Mfap5, Microfibrillar-associated protein 5, Mus musculus

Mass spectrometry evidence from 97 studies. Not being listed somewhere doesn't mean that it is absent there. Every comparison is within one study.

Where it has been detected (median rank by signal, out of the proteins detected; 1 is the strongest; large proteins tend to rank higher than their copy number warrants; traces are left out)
  forepaw [rank 270 of 1800 (1 study)]
  thoracic aorta [rank 570 of 7900 (1 study)]
  gonadal white adipocytes [rank 670 of 7600 (1 study)]
  tendon [rank 390 of 2300 (1 study)]
  aorta [rank 550 of 4000 (2 studies, 350 to 740)]
  gastrocnemius muscle [rank 640 of 4100 (3 studies, 440 to 760)]
  stomach [rank 1000 of 8000 (2 studies, 1000 to 1100)]
  subcutaneous white adipose tissue [rank 1100 of 6900 (2 studies, 370 to 1700)]
  soleus muscle [rank 820 of 3500 (6 studies, 640 to 1900)]
  epididymal white adipose tissue [rank 1000 of 5300 (4 studies, 200 to 2600)]
  rectus femoris muscle [rank 780 of 2700 (1 study)]
  sciatic nerve [rank 1400 of 5500 (6 studies, 170 to 2100)]
  quadriceps muscle [rank 1300 of 4700 (2 studies, 940 to 1700)]
  heart [rank 1300 of 4100 (17 studies, middle half 960 to 1700)]
  right ventricle [rank 1400 of 4900 (3 studies, 1100 to 2200)]
  skeletal muscle [rank 1300 of 3700 (10 studies, middle half 620 to 1500)]
  tibialis anterior muscle [rank 1000 of 2300 (2 studies, 520 to 1500)]
  flexor digitorum brevis muscle [rank 860 of 1700 (1 study)]
  subcutaneous adipose tissue [rank 1700 of 6200 (2 studies, 1300 to 2100)]
  visceral adipose tissue [rank 1700 of 6300 (2 studies, 1000 to 2500)]
  cerebrospinal fluid [rank 860 of 1500 (4 studies, 300 to 1000)]
  gonadal white adipose tissue [rank 720 of 1000 (1 study)]
  left ventricle [rank 1600 of 4800 (5 studies, 1300 to 3800)]
  brown adipose tissue [rank 1800 of 6100 (3 studies, 1200 to 3800)]
  intestine [rank 2100 of 7800 (2 studies, 1800 to 2400)]
  paw skin [rank 2000 of 6900 (2 studies, 1500 to 2600)]
  extensor digitorum longus muscle [rank 1400 of 3400 (2 studies, 1100 to 1800)]
  prostate [rank 1400 of 3100 (2 studies, 1200 to 1700)]
  left atrium [rank 1900 of 5500 (1 study)]
  cecum [rank 1700 of 4200 (1 study)]
  dorsal root ganglion [rank 2600 of 8800 (2 studies, 2500 to 2600)]
  adipose tissue [rank 2200 of 6500 (1 study)]
  peripheral nerve [rank 1500 of 2900 (1 study)]
  back skin dermis [rank 1200 of 1900 (1 study)]
  heart left ventricle [rank 1900 of 4200 (1 study)]
  right atrium [rank 2200 of 5500 (1 study)]
  superior mesenteric artery [rank 1500 of 2400 (1 study)]
  ear dermis [rank 1400 of 2000 (1 study)]
  cecal submucosal edema [rank 1400 of 2100 (1 study)]
  muscle [rank 1900 of 3500 (1 study)]
  distal colon [rank 2700 of 6000 (1 study)]
  Purkinje cells [rank 1800 of 2600 (1 study)]
  lung [rank 3200 of 8200 (4 studies, 1100 to 4800)]
  jejunum [rank 3300 of 7600 (2 studies, 1200 to 5300)]
  colon (Mus musculus with Citrobacter rodentium) [rank 2600 of 4700 (1 study)]
  pancreas [rank 3400 of 7400 (2 studies, 2100 to 4800)]
  lung tumor [rank 3000 of 4400 (1 study)]
  proximal colon [rank 3600 of 5900 (1 study)]
  kidney [rank 3700 of 6100 (2 studies, 3000 to 4400)]
  colon [rank 5300 of 9400 (2 studies, 4700 to 5900)]

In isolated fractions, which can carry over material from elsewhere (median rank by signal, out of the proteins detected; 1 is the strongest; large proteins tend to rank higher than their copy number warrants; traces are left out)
  tail tendon, soluble fraction [rank 54 of 2600 (1 study)]
  tail tendon, high salt/SDS extract [rank 77 of 1100 (1 study)]
  lung, extracellular vesicles [rank 200 of 2600 (1 study)]
  MC3T3-E1 cells, matrix vesicles [rank 240 of 1600 (1 study)]
  prostate dorsolateral lobe, extracellular matrix [rank 200 of 1200 (1 study)]
  gonadal white adipocytes, culture medium [rank 560 of 6900 (1 study)]
  heart, decellularized extracellular matrix [rank 740 of 2600 (1 study)]
  lung, nuclear extract [rank 1500 of 7400 (1 study)]

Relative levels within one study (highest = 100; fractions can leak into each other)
  sciatic nerve 100, paw skin 70, dorsal root ganglion 38

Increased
  trametinib plus nintedanib (3 days) vs untreated — secreted proteins in concentrated culture supernatant of mouse 9091 pancreatic cancer cells — quantified only in 9091 day 3 (n=3)
  trametinib plus nintedanib (7 days) vs untreated — secreted proteins in concentrated culture supernatant of mouse 9091 pancreatic cancer cells — quantified only in 9091 day 7 (n=3)
  angiotensin II infusion vs saline — aorta segments of adult male Ldlr-/- mice — 1.5× (n=48)
  Fbn1 G234D/G234D homozygous mutant vs wild type — secretome of cultured mouse dermal fibroblasts — 2× (n=3)
  Bud23 knockout (Mck-Cre) vs Cre-negative littermate control — hearts of 26-day-old Bud23 fl/fl mice — 4× (n=3)
  heterozygous Chchd10 mutant knock-in vs wild type — heart tissue of mice — 1.4× (n=4)
  AAV wild-type Rbm20 vs PBS, in wild-type mice — hearts of mice — 2.2× (n=4)
  Rbm20-R636Q homozygous (DCM) vs wild type, both given PBS — hearts of mice — 1.4× (n=4)
  bleomycin (21 days) vs PBS, in wild type — lung of adult C57BL/6J mice — 1.7× (n=3)
  day 21 vs day 7 of osteogenic differentiation — matrix vesicles isolated from extracellular matrix of MC3T3-E1 mouse osteoblast cultures — 2.9× (n=3)
  14-week-old vs 4-week-old females — paw skin (dermis and epidermis) of C57BL/6J mice — 2.3× (n=4)
  14-week-old vs 4-week-old females — sciatic nerve of C57BL/6J mice — 1.5× (n=3)
  homozygous R349P desmin knock-in vs wild type, type I fibers — laser-microdissected type I fibers of soleus and tibialis anterior muscle from mice — 2.4× (n=3)
  proximal tubule megalin deletion vs Cre-negative control, before cardiac arrest and CPR — 24 h urine collections from adult LRP2(fl/fl);apoE-Cre mice — quantified only in Megalin-deficient before (n=2)

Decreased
  pexidartinib (PLX3397) microglia depletion vs untreated control — cerebrospinal fluid of 3-month-old C57BL/6J mice — 1.6× (n=9)
  DSS colitis day 80 vs healthy — decellularized extracellular matrix of colon from mice — 2.4× (n=5)
  medium from Atg7 knockout adipocytes vs medium from wild type adipocytes, both on high-fat diet — medium conditioned for 24 h by gonadal white adipose tissue adipocytes from high-fat-diet-fed mice — 1.7× (n=4)

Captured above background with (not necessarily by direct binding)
  BMAL1 pull-down vs IgG control, ZT4 — chromatin immunoprecipitates from formaldehyde-crosslinked lung of C57BL/6N mice — 5.2× (n=3)
  BMAL1 pull-down vs IgG control, ZT7 — chromatin immunoprecipitates from formaldehyde-crosslinked lung of C57BL/6N mice — 4.8× (n=3)

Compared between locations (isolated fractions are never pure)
  distal vs proximal colon epithelium — Mus musculus — 2.5× higher (n=4)
  dorsal spinal cord vs dorsal root ganglia — Mus musculus — quantified only in DRG (n=6)
  kidney vs liver, ZT7 — Mus musculus nuclear extract — quantified only in Kidney ZT7 (n=3)
  left atrium vs left ventricle — heart tissue of mice — 1.6× higher (n=3)
  lung vs liver, ZT7 — Mus musculus nuclear extract — quantified only in Lung ZT7 (n=3)

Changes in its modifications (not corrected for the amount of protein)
  T39 O-GalNAc glycosylation (Q9QZJ6): Galnt3 knockout vs wild type — submandibular gland of six-month-old male mice — 1.4× higher (n=2)